Title: Faecal proteins of dogs with food-responsive chronic diarrhoea compared with healthy dogs

Freshly voided faeces were collected from dogs referred for chronic diarrhoea and from healthy staff-owned dogs. The dogs compared here were later classed as food responsive, meaning their diarrhoea resolved on a dietary trial. Soluble proteins were extracted from the faeces and compared by tandem-mass-tag labelling against a pooled reference, searching dog sequences only.

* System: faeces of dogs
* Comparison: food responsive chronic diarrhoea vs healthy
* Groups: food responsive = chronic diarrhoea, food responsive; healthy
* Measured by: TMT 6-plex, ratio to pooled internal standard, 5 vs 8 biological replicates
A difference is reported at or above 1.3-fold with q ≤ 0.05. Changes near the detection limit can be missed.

Of 198 proteins compared, 1 was higher and none lower in “food responsive” than in “healthy”.

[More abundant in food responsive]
Id,Name,Fold,Replicates agreeing
46392569,"immunoglobulin alpha heavy chain constant regin variant C, partial",3.1x,5/5

The protein found higher in food-responsive dogs is the constant region of the immunoglobulin alpha heavy chain. IgA is the main antibody secreted across the gut lining, so its faecal level reflects mucosal immune activity. Faecal protein content varies widely between individual dogs, which limits how many smaller differences can be resolved.